Title: Mus musculus Pigh (Phosphatidylinositol N-acetylglucosaminyltransferase subunit H)

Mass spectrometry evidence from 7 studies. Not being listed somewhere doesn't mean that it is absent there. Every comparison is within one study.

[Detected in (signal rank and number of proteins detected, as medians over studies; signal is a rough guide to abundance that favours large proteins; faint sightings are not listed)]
kidney tubules  no. 3700 of 6600 (1 study)
spinal cord neural stem cells  no. 3600 of 5400 (1 study)
CD4+ T cells  no. 4500 of 7100 (1 study)
lung  no. 5700 of 9700 (1 study)
embryonic fibroblasts  no. 5600 of 8300 (2 studies, 5000 to 6100)

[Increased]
EpCAM+ colonic epithelial cells sorted from distal colon of C57BL/6 mice | wild-type C. rodentium-attached cells (6 dpi) vs uninfected | 1.3x (n=3)